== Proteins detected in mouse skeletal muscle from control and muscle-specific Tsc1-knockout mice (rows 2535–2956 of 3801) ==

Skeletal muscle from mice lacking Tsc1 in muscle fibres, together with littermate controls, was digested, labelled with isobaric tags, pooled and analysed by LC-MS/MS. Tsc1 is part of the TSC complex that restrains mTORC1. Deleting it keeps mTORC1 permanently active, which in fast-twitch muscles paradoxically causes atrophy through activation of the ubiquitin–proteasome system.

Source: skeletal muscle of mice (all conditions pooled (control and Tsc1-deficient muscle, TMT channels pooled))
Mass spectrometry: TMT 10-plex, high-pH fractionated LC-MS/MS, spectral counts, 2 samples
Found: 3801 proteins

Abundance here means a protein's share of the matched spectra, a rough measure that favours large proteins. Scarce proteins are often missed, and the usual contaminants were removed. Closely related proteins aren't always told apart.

rank,gene name,name,amount (ppm)
2535,Nup214,Nuclear pore complex protein Nup214,41
2536,Atp6v1h,V-type proton ATPase subunit H,41
2537,Dlg1,Disks large homolog 1,38
2538,Map2k2,Dual specificity mitogen-activated protein kinase kinase 2,38
2539,Snx1,Sorting nexin-1,38
2540,Acaca,Acetyl-CoA carboxylase 1,38
2541,Cd81,CD81 antigen,38
2542,Bicd2,Protein bicaudal D homolog 2,38
2543,Hif1an,Hypoxia-inducible factor 1-alpha inhibitor,38
2544,Copg2,Coatomer subunit gamma-2,38
2545,Rpl37a,Large ribosomal subunit protein eL43,38
2546,Aebp1,Adipocyte enhancer-binding protein 1,37
2547,Nup155,Nuclear pore complex protein Nup155,37
2548,Akap8,A-kinase anchor protein 8,37
2549,Srsf3,Serine/arginine-rich splicing factor 3,37
2550,Dis3l2,DIS3-like exonuclease 2,37
2551,Man2a2,Alpha-mannosidase 2x,37
2552,Lpp,Lipoma-preferred partner homolog,37
2553,Ciao3,Cytosolic iron-sulfur assembly component 3,37
2554,Psip1,PC4 and SFRS1-interacting protein,37
2555,Apoc3,Apolipoprotein C-III,37
2556,Pycr2,Pyrroline-5-carboxylate reductase 2,37
2557,Fetub,Fetuin-B,37
2558,Sec63,Translocation protein SEC63 homolog,37
2559,Bax,Apoptosis regulator BAX,37
2560,Ntmt1,N-terminal Xaa-Pro-Lys N-methyltransferase 1,37
2561,Vwf,von Willebrand factor,37
2562,Mrps28,Small ribosomal subunit protein bS1m,37
2563,Ankrd17,Ankyrin repeat domain-containing protein 17,37
2564,Ptgis,Prostacyclin synthase,37
2565,Hmgn2,Non-histone chromosomal protein HMG-17,37
2566,Cc2d1a,Coiled-coil and C2 domain-containing protein 1A,37
2567,Sec24c,"SEC24 homolog C, COPII coat complex component",37
2568,Cox19,Cytochrome c oxidase assembly protein COX19,37
2569,H1-1,Histone H1.1,37
2570,Ighg1,"Ig gamma-1 chain C region, membrane-bound form",37
2571,Cad,Multifunctional protein CAD,37
2572,Sumo2,Small ubiquitin-related modifier 2,37
2573,Dnaaf10,Dynein axonemal assembly factor 10,37
2574,Gcsh,"Glycine cleavage system H protein, mitochondrial",37
2575,Enpp4,Bis(5'-adenosyl)-triphosphatase enpp4,37
2576,Nenf,Neudesin,37
2577,Mindy1,Ubiquitin carboxyl-terminal hydrolase MINDY-1,37
2578,Q6PIU9,Uncharacterized protein FLJ45252 homolog,37
2579,Pon2,Serum paraoxonase/arylesterase 2,37
2580,Rexo2,"Oligoribonuclease, mitochondrial",37
2581,Itgb6,Integrin beta-6,37
2582,Manf,Mesencephalic astrocyte-derived neurotrophic factor,37
2583,Tnnt2,"Troponin T, cardiac muscle",37
2584,Mlf2,Myeloid leukemia factor 2,37
2585,Mmrn2,Multimerin-2,37
2586,Mrpl22,Large ribosomal subunit protein uL22m,37
2587,Hmgn5,High mobility group nucleosome-binding domain-containing protein 5,37
2588,Zfr,Zinc finger RNA-binding protein,37
2589,Tcof1,Treacle protein,37
2590,Enpp1,Ectonucleotide pyrophosphatase/phosphodiesterase family member 1,37
2591,Agt,Angiotensinogen,37
2592,Luc7l3,Luc7-like protein 3,37
2593,Arfgef1,Brefeldin A-inhibited guanine nucleotide-exchange protein 1,37
2594,Myorg,Myogenesis-regulating glycosidase,37
2595,Ncstn,Nicastrin,37
2596,Alas1,"5-aminolevulinate synthase, non-specific, mitochondrial",37
2597,Stam,Signal transducing adapter molecule 1,37
2598,Eif4a3,Eukaryotic initiation factor 4A-III,37
2599,Aldh1a2,Retinal dehydrogenase 2,37
2600,Pitpnb,Phosphatidylinositol transfer protein beta isoform,37
2601,Tsnax,Translin-associated protein X,37
2602,Smarce1,SWI/SNF-related matrix-associated actin-dependent regulator of chromatin subfamily E member 1,37
2603,Mbnl1,Muscleblind-like protein 1,37
2604,Sqstm1,Sequestosome-1,37
2605,Strip1,Striatin-interacting protein 1,37
2606,Rhoc,Rho-related GTP-binding protein RhoC,37
2607,Arpp19,cAMP-regulated phosphoprotein 19,37
2608,Triobp,TRIO and F-actin-binding protein,37
2609,Vps28,Vacuolar protein sorting-associated protein 28 homolog,37
2610,Sf3a2,Splicing factor 3A subunit 2,37
2611,Ero1a,ERO1-like protein alpha,37
2612,Lsm8,U6 snRNA-associated Sm-like protein LSm8,37
2613,Cutc,Copper homeostasis protein cutC homolog,37
2614,Tmem126a,Transmembrane protein 126A,37
2615,Timm17b,Mitochondrial import inner membrane translocase subunit Tim17-B,37
2616,Rufy3,Protein RUFY3,37
2617,Mtr,Methionine synthase,37
2618,Ly6c1,Lymphocyte antigen 6C1,37
2619,Plxnb2,Plexin-B2,37
2620,Epm2a,Laforin,37
2621,Ltbp1,Latent-transforming growth factor beta-binding protein 1,37
2622,Itga5,Integrin alpha-5,37
2623,Cab39l,Calcium-binding protein 39-like,37
2624,Plcb3,"1-phosphatidylinositol 4,5-bisphosphate phosphodiesterase beta-3",37
2625,Amdhd2,N-acetylglucosamine-6-phosphate deacetylase,37
2626,Ptpn12,Tyrosine-protein phosphatase non-receptor type 12,37
2627,Ube4b,Ubiquitin conjugation factor E4 B,37
2628,Snx27,Sorting nexin-27,37
2629,Sco1,"Protein SCO1 homolog, mitochondrial",37
2630,Lifr,Leukemia inhibitory factor receptor,37
2631,Bcas3,BCAS3 microtubule associated cell migration factor,37
2632,Ei24,Etoposide-induced protein 2.4,37
2633,Slc12a7,Solute carrier family 12 member 7,37
2634,Srsf10,Serine/arginine-rich splicing factor 10,37
2635,Xpnpep3,Xaa-Pro aminopeptidase 3,37
2636,Gfus,GDP-L-fucose synthase,37
2637,Arl1,ADP-ribosylation factor-like protein 1,37
2638,Pon3,Serum paraoxonase/lactonase 3,37
2639,Sel1l,Protein sel-1 homolog 1,37
2640,Skic8,Superkiller complex protein 8,37
2641,Rheb,GTP-binding protein Rheb,37
2642,Basp1,Brain acid soluble protein 1,37
2643,Rmc1,Regulator of MON1-CCZ1 complex,37
2644,Ptgfrn,Prostaglandin F2 receptor negative regulator,37
2645,Steap3,Metalloreductase STEAP3,37
2646,H6pd,GDH/6PGL endoplasmic bifunctional protein,37
2647,Atp1b3,Sodium/potassium-transporting ATPase subunit beta-3,37
2648,Slc25a35,Solute carrier family 25 member 35,37
2649,Scn4b,Sodium channel regulatory subunit beta-4,37
2650,Washc2,WASH complex subunit 2,37
2651,Arhgef1,Rho guanine nucleotide exchange factor 1,37
2652,Echdc2,"Enoyl-CoA hydratase domain-containing protein 2, mitochondrial",37
2653,Chad,Chondroadherin,37
2654,Tmem70,"Transmembrane protein 70, mitochondrial",37
2655,Ssrp1,FACT complex subunit SSRP1,37
2656,Diaph2,Protein diaphanous homolog 2,37
2657,Serpina3m,Serine protease inhibitor A3M,37
2658,Lrba,Lipopolysaccharide-responsive and beige-like anchor protein,37
2659,Carmil2,"Capping protein, Arp2/3 and myosin-I linker protein 2",37
2660,Card19,Caspase recruitment domain-containing protein 19,37
2661,Naalad2,N-acetylated-alpha-linked acidic dipeptidase 2,37
2662,Eif6,Eukaryotic translation initiation factor 6,37
2663,Niban2,Protein Niban 2,37
2664,Ifi204,Interferon-activable protein 204,37
2665,Uckl1,Uridine-cytidine kinase-like 1,37
2666,Dnajc28,DnaJ homolog subfamily C member 28,37
2667,Exoc6,Exocyst complex component 6,37
2668,Grn,Progranulin,37
2669,Dennd4c,DENN domain-containing protein 4C,37
2670,Dcaf8,DDB1- and CUL4-associated factor 8,37
2671,Cd47,Leukocyte surface antigen CD47,33
2672,Epn1,Epsin-1,33
2673,Mrpl50,Large ribosomal subunit protein mL50,33
2674,Aldoart2,Fructose-bisphosphate aldolase,33
2675,Mycbp2,E3 ubiquitin-protein ligase MYCBP2,33
2676,Tbce,Tubulin-specific chaperone E,33
2677,Rhob,Rho-related GTP-binding protein RhoB,33
2678,Mre11,Double-strand break repair protein MRE11,33
2679,Cux1,Homeobox protein cut-like 1,33
2680,Uprt,Uracil phosphoribosyltransferase homolog,33
2681,Slc25a51,Mitochondrial nicotinamide adenine dinucleotide transporter SLC25A51,33
2682,Chtop,Chromatin target of PRMT1 protein,33
2683,Ambp,Protein AMBP,33
2684,C8b,Complement component C8 beta chain,33
2685,Dusp28,Dual specificity phosphatase 28,33
2686,Copz2,Coatomer subunit zeta-2,33
2687,Gna11,Guanine nucleotide-binding protein subunit alpha-11,33
2688,Mfn2,Mitofusin-2,33
2689,Azgp1,Zinc-alpha-2-glycoprotein,33
2690,Dohh,Deoxyhypusine hydroxylase,33
2691,Scamp1,Secretory carrier-associated membrane protein 1,33
2692,Mfge8,Lactadherin,33
2693,Mybph,Myosin-binding protein H,33
2694,Chmp2a,Charged multivesicular body protein 2a,33
2695,Arfgap1,ADP-ribosylation factor GTPase-activating protein 1,33
2696,Hdgfl2,Hepatoma-derived growth factor-related protein 2,33
2697,Lin7c,Protein lin-7 homolog C,33
2698,Prpf3,U4/U6 small nuclear ribonucleoprotein Prp3,33
2699,Sntb2,Beta-2-syntrophin,33
2700,Tax1bp3,Tax1-binding protein 3,33
2701,Hacd1,Very-long-chain (3R)-3-hydroxyacyl-CoA dehydratase 1,33
2702,Mark3,MAP/microtubule affinity-regulating kinase 3,33
2703,Thumpd1,THUMP domain-containing protein 1,33
2704,Chmp1b1,Charged multivesicular body protein 1B1,33
2705,Coro1b,Coronin-1B,33
2706,Abi3bp,ABI family member 3 binding protein,33
2707,Hscb,Iron-sulfur cluster co-chaperone protein HscB,33
2708,Naa30,N-alpha-acetyltransferase 30,33
2709,Mocs3,Adenylyltransferase and sulfurtransferase MOCS3,33
2710,Ubtf,Nucleolar transcription factor 1,33
2711,Stard7,"StAR-related lipid transfer protein 7, mitochondrial",33
2712,Dnajc8,DnaJ homolog subfamily C member 8,33
2713,Arglu1,Arginine and glutamate-rich protein 1,33
2714,Otud6b,Deubiquitinase OTUD6B,33
2715,Dvl3,Segment polarity protein dishevelled homolog DVL-3,33
2716,Fadd,FAS-associated death domain protein,33
2717,Nop58,Nucleolar protein 58,33
2718,Stk38l,Serine/threonine-protein kinase 38-like,33
2719,Carm1,Histone-arginine methyltransferase CARM1,33
2720,Golgb1,Golgb1 protein,33
2721,Thbs1,Thrombospondin-1,33
2722,Cnst,Consortin,33
2723,Sec62,Translocation protein SEC62,33
2724,Mrps24,Small ribosomal subunit protein uS3m,33
2725,Cyp2d22,Cytochrome P450,33
2726,Lpcat3,Lysophospholipid acyltransferase 5,33
2727,Orai1,Calcium release-activated calcium channel protein 1,33
2728,Timmdc1,"Complex I assembly factor TIMMDC1, mitochondrial",33
2729,Cdc42bpb,Serine/threonine-protein kinase MRCK beta,33
2730,Retsat,"All-trans-retinol 13,14-reductase",33
2731,Ube2z,Ubiquitin-conjugating enzyme E2 Z,33
2732,Dcaf7,DDB1- and CUL4-associated factor 7,33
2733,Dhx29,ATP-dependent RNA helicase DHX29,33
2734,Gfpt1,Glutamine--fructose-6-phosphate aminotransferase [isomerizing] 1,33
2735,Scpep1,Retinoid-inducible serine carboxypeptidase,33
2736,Iap,IgE-binding protein,33
2737,Arhgef6,Rho guanine nucleotide exchange factor 6,33
2738,Ist1,IST1 homolog,33
2739,Bpnt2,"Golgi-resident adenosine 3',5'-bisphosphate 3'-phosphatase",33
2740,Klc4,Kinesin light chain 4,33
2741,Snf8,Vacuolar-sorting protein SNF8,33
2742,Lamtor5,Ragulator complex protein LAMTOR5,33
2743,Arf5,ADP-ribosylation factor 5,33
2744,Dsg4,Desmoglein-4,33
2745,Ndufaf6,"NADH dehydrogenase (ubiquinone) complex I, assembly factor 6",33
2746,Dad1,Dolichyl-diphosphooligosaccharide--protein glycosyltransferase subunit DAD1,33
2747,Srp14,Signal recognition particle 14 kDa protein,33
2748,Nptn,Neuroplastin,33
2749,Jpt1,Jupiter microtubule associated homolog 1,33
2750,Ctsc,Dipeptidyl peptidase 1,33
2751,Kcmf1,E3 ubiquitin-protein ligase KCMF1,33
2752,Jmy,Junction-mediating and -regulatory protein,33
2753,Pef1,Peflin,33
2754,Isca1,"Iron-sulfur cluster assembly 1 homolog, mitochondrial",33
2755,Chac2,Putative glutathione-specific gamma-glutamylcyclotransferase 2,33
2756,Kank3,KN motif and ankyrin repeat domain-containing protein 3,33
2757,Fn3k,Fructosamine-3-kinase,33
2758,Zw10,Centromere/kinetochore protein zw10 homolog,33
2759,Eng,Endoglin,33
2760,Triap1,TP53-regulated inhibitor of apoptosis 1,33
2761,Gucy2e,Retinal guanylyl cyclase 1,33
2762,Necap2,Adaptin ear-binding coat-associated protein 2,33
2763,Mxra7,Matrix-remodeling-associated protein 7,33
2764,Ear2,Eosinophil cationic protein 2,33
2765,Aox1,Aldehyde oxidase 1,33
2766,Ap4s1,AP-4 complex subunit sigma-1,33
2767,Carhsp1,Calcium-regulated heat stable protein 1,33
2768,Hax1,HCLS1-associated protein X-1,33
2769,Rsl1d1,Ribosomal L1 domain-containing protein 1,33
2770,Mpv17,Mitochondrial inner membrane protein Mpv17,33
2771,Stau2,Double-stranded RNA-binding protein Staufen homolog 2,33
2772,Rbp4,Retinol-binding protein 4,33
2773,Tbc1d15,TBC1 domain family member 15,33
2774,Hspa14,Heat shock 70 kDa protein 14,33
2775,Smap,Small acidic protein,33
2776,Mrps11,Small ribosomal subunit protein uS11m,33
2777,Tbc1d22a,TBC1 domain family member 22A,33
2778,Mob2,MOB kinase activator 2,33
2779,Kpna6,Importin subunit alpha-7,33
2780,Srsf5,Serine/arginine-rich splicing factor 5,33
2781,Csrp2,Cysteine and glycine-rich protein 2,33
2782,Slc25a1,"Tricarboxylate transport protein, mitochondrial",33
2783,Sub1,Activated RNA polymerase II transcriptional coactivator p15,33
2784,Ssc5d,Soluble scavenger receptor cysteine-rich domain-containing protein SSC5D,33
2785,Stmn1,Stathmin,33
2786,Hpcal1,Hippocalcin-like protein 1,33
2787,Ppt1,Palmitoyl-protein thioesterase 1,33
2788,Ddi2,Protein DDI1 homolog 2,33
2789,Pik3ca,"Phosphatidylinositol 4,5-bisphosphate 3-kinase catalytic subunit alpha isoform",33
2790,Znfx1,NFX1-type zinc finger-containing protein 1,33
2791,Nmral1,NmrA-like family domain-containing protein 1,33
2792,Mrpl48,Large ribosomal subunit protein mL48,33
2793,Coa6,Cytochrome c oxidase assembly factor 6 homolog,33
2794,Ccdc25,Coiled-coil domain-containing protein 25,33
2795,Pxdn,Peroxidasin homolog,33
2796,Vps45,Vacuolar protein sorting-associated protein 45,33
2797,Fmnl3,Formin-like protein 3,33
2798,Fkbp2,Peptidyl-prolyl cis-trans isomerase FKBP2,33
2799,Fam98b,Protein FAM98B,33
2800,Diablo,Diablo IAP-binding mitochondrial protein,33
2801,Prkca,Protein kinase C alpha type,33
2802,Pfkl,"ATP-dependent 6-phosphofructokinase, liver type",33
2803,Ehd3,EH domain-containing protein 3,33
2804,Mgst1,Microsomal glutathione S-transferase 1,32
2805,Ykt6,Synaptobrevin homolog YKT6,32
2806,Tomm20,Mitochondrial import receptor subunit TOM20 homolog,32
2807,Brox,BRO1 domain-containing protein BROX,32
2808,Mrpl30,Large ribosomal subunit protein uL30m,32
2809,Nudcd1,NudC domain-containing protein 1,32
2810,Smap1,Stromal membrane-associated protein 1,32
2811,Fdxr,"NADPH:adrenodoxin oxidoreductase, mitochondrial",32
2812,Rptor,Regulatory-associated protein of mTOR,32
2813,Gid8,Glucose-induced degradation protein 8 homolog,32
2814,Septin4,Septin-4,32
2815,Qsox1,Sulfhydryl oxidase 1,32
2816,Trip11,Thyroid hormone receptor interactor 11,32
2817,Mthfd2,"Bifunctional methylenetetrahydrofolate dehydrogenase/cyclohydrolase, mitochondrial",32
2818,Fmo2,Dimethylaniline monooxygenase [N-oxide-forming] 2,32
2819,Ccar1,Cell division cycle and apoptosis regulator protein 1,32
2820,Neu2,Sialidase-2,32
2821,Vac14,Protein VAC14 homolog,32
2822,Ube4a,Ubiquitin conjugation factor E4 A,32
2823,Uqcc1,Ubiquinol-cytochrome c reductase complex assembly factor 1,32
2824,Ilvbl,2-hydroxyacyl-CoA lyase 2,32
2825,Dip2c,Disco interacting protein 2 homolog C,32
2826,Tnks2,Poly [ADP-ribose] polymerase tankyrase-2,32
2827,Mtpn,Myotrophin,28
2828,Grb14,Growth factor receptor-bound protein 14,28
2829,Lamtor1,Ragulator complex protein LAMTOR1,28
2830,Mrpl51,Large ribosomal subunit protein mL51,28
2831,Prpf6,Pre-mRNA-processing factor 6,28
2832,Cpsf6,Cleavage and polyadenylation specificity factor subunit 6,28
2833,Dyrk1a,Dual specificity tyrosine-phosphorylation-regulated kinase 1A,28
2834,Agpat1,1-acyl-sn-glycerol-3-phosphate acyltransferase alpha,28
2835,Ivns1abp,Influenza virus NS1A-binding protein homolog,28
2836,Vamp5,Vesicle-associated membrane protein 5,28
2837,Abcb11,Bile salt export pump,28
2838,Oga,Protein O-GlcNAcase,28
2839,Rprd1b,Regulation of nuclear pre-mRNA domain-containing protein 1B,28
2840,Mrpl18,Large ribosomal subunit protein uL18m,28
2841,Anp32b,Acidic leucine-rich nuclear phosphoprotein 32 family member B,28
2842,Rab8a,Ras-related protein Rab-8A,28
2843,Shmt1,"Serine hydroxymethyltransferase, cytosolic",28
2844,Sh3glb2,Endophilin-B2,28
2845,Nmi,N-myc-interactor,28
2846,Vamp8,Vesicle-associated membrane protein 8,28
2847,Rab22a,Ras-related protein Rab-22A,28
2848,Sparcl1,SPARC-like protein 1,28
2849,Hs1bp3,HCLS1-binding protein 3,28
2850,Sec24a,Protein transport protein Sec24A,28
2851,Zpr1,Zinc finger protein ZPR1,28
2852,Clcn1,Chloride channel protein 1,28
2853,Golga5,Golgin subfamily A member 5,28
2854,Sdf2,Stromal cell-derived factor 2,28
2855,Plaat3,Phospholipase A and acyltransferase 3,28
2856,Cox15,Heme A synthase COX15,28
2857,Gpihbp1,Glycosylphosphatidylinositol-anchored high density lipoprotein-binding protein 1,28
2858,Coa5,Cytochrome c oxidase assembly factor 5,28
2859,Fuom,Fucose mutarotase,28
2860,Rbm28,RNA-binding protein 28,28
2861,Mrps10,Small ribosomal subunit protein uS10m,28
2862,Commd6,COMM domain-containing protein 6,28
2863,Rmdn3,Regulator of microtubule dynamics protein 3,28
2864,Brcc3,Lys-63-specific deubiquitinase BRCC36,28
2865,Cdkn1b,Cyclin-dependent kinase inhibitor 1B,28
2866,P01631,Ig kappa chain V-II region 26-10,28
2867,Gfer,FAD-linked sulfhydryl oxidase ALR,28
2868,Tsc22d1,TSC22 domain family protein 1,28
2869,Mcur1,Mitochondrial calcium uniporter regulator 1,28
2870,Ppox,Protoporphyrinogen oxidase,28
2871,Grb10,Growth factor receptor-bound protein 10,28
2872,Ecm1,Extracellular matrix protein 1,28
2873,Gga2,ADP-ribosylation factor-binding protein GGA2,28
2874,Nudt9,"ADP-ribose pyrophosphatase, mitochondrial",28
2875,Asah1,Acid ceramidase,28
2876,Ctsz,Cathepsin Z,28
2877,Lsm4,U6 snRNA-associated Sm-like protein LSm4,28
2878,Aldoc,Fructose-bisphosphate aldolase C,28
2879,Snx25,Sorting nexin-25,28
2880,Ubxn6,UBX domain-containing protein 6,28
2881,Pno1,RNA-binding protein PNO1,28
2882,Ppp1r2,Protein phosphatase inhibitor 2,28
2883,Tfeb,Transcription factor EB,28
2884,Selenoo,"Protein adenylyltransferase SelO, mitochondrial",28
2885,Atg7,Ubiquitin-like modifier-activating enzyme ATG7,28
2886,Ube2b,Ubiquitin-conjugating enzyme E2 B,28
2887,Sdhaf4,"Succinate dehydrogenase assembly factor 4, mitochondrial",28
2888,Pnn,Pinin,28
2889,Limd1,LIM domain-containing protein 1,28
2890,Hsd11b1,11-beta-hydroxysteroid dehydrogenase 1,28
2891,Rbbp9,Serine hydrolase RBBP9,28
2892,Gpc4,Glypican-4,28
2893,Smad4,Mothers against decapentaplegic homolog 4,28
2894,Tpsb2,Tryptase beta-2,28
2895,Relch,RAB11-binding protein RELCH,28
2896,Gipc1,PDZ domain-containing protein GIPC1,28
2897,Trappc9,Trafficking protein particle complex subunit 9,28
2898,P4ha2,Prolyl 4-hydroxylase subunit alpha-2,28
2899,Col9a1,Collagen alpha-1(IX) chain,28
2900,Fitm2,Acyl-coenzyme A diphosphatase FITM2,28
2901,Exoc2,Exocyst complex component 2,28
2902,S100a8,Protein S100-A8,28
2903,Rnf214,RING finger protein 214,28
2904,Itih5,Inter-alpha-trypsin inhibitor heavy chain H5,28
2905,Fkbp9,Peptidyl-prolyl cis-trans isomerase FKBP9,28
2906,Mterf2,"Transcription termination factor 2, mitochondrial",28
2907,Lmod1,Leiomodin-1,28
2908,Vps53,Vacuolar protein sorting-associated protein 53 homolog,28
2909,C8a,Complement component C8 alpha chain,28
2910,Rilpl1,RILP-like protein 1,28
2911,Agfg1,Arf-GAP domain and FG repeat-containing protein 1,28
2912,Mesd,LRP chaperone MESD,28
2913,Pla2g12a,Group XIIA secretory phospholipase A2,28
2914,Gatb,"Glutamyl-tRNA(Gln) amidotransferase subunit B, mitochondrial",28
2915,Ppcs,Phosphopantothenate--cysteine ligase,28
2916,Pdk3,"[Pyruvate dehydrogenase (acetyl-transferring)] kinase isozyme 3, mitochondrial",28
2917,Hint3,Adenosine 5'-monophosphoramidase HINT3,28
2918,Ube2i,SUMO-conjugating enzyme UBC9,28
2919,Rbfox1,RNA binding protein fox-1 homolog 1,28
2920,Dynll2,"Dynein light chain 2, cytoplasmic",28
2921,Rnmt,mRNA cap guanine-N(7) methyltransferase,28
2922,Map1lc3a,Microtubule-associated protein 1 light chain 3 alpha,28
2923,Q8WUR0,Protein C19orf12 homolog,28
2924,Gltp,Glycolipid transfer protein,28
2925,Uqcc3,Ubiquinol-cytochrome-c reductase complex assembly factor 3,28
2926,Pnkp,Bifunctional polynucleotide phosphatase/kinase,28
2927,Tmx4,Thioredoxin-related transmembrane protein 4,28
2928,Mief2,Mitochondrial dynamics protein MID49,28
2929,Zbtb8os,Protein archease,28
2930,Parp3,Protein mono-ADP-ribosyltransferase PARP3,28
2931,Sf3b2,Splicing factor 3B subunit 2,28
2932,Ranbp9,Ran-binding protein 9,28
2933,Mfap2,Microfibrillar-associated protein 2,28
2934,Tcerg1,Transcription elongation regulator 1,28
2935,Mbl2,Mannose-binding protein C,28
2936,Kif2a,Kinesin-like protein KIF2A,28
2937,Phyh,"Phytanoyl-CoA dioxygenase, peroxisomal",28
2938,Mgl2,Macrophage galactose N-acetyl-galactosamine specific lectin 2,28
2939,Lsm7,U6 snRNA-associated Sm-like protein LSm7,28
2940,Washc5,WASH complex subunit 5,28
2941,Dock6,Dedicator of cytokinesis protein 6,28
2942,Serpina3n,Serine protease inhibitor A3N,28
2943,Acot1,Acyl-coenzyme A thioesterase 1,28
2944,Ptk2,Focal adhesion kinase 1,28
2945,Shank3,SH3 and multiple ankyrin repeat domains protein 3,28
2946,Fhip1a,FHF complex subunit HOOK-interacting protein 1A,28
2947,Dhrs1,Dehydrogenase/reductase SDR family member 1,28
2948,Ate1,Arginyl-tRNA--protein transferase 1,28
2949,Inpp4a,Inositol polyphosphate-4-phosphatase type I A,28
2950,Arfgap3,ADP-ribosylation factor GTPase-activating protein 3,28
2951,Mrpl57,Large ribosomal subunit protein mL63,28
2952,Stk38,Serine/threonine-protein kinase 38,28
2953,Fkbp15,FK506-binding protein 15,28
2954,Fcgrt,IgG receptor FcRn large subunit p51,28
2955,Cdk5rap3,CDK5 regulatory subunit-associated protein 3,28
2956,Tmem63b,Mechanosensitive cation channel TMEM63B,28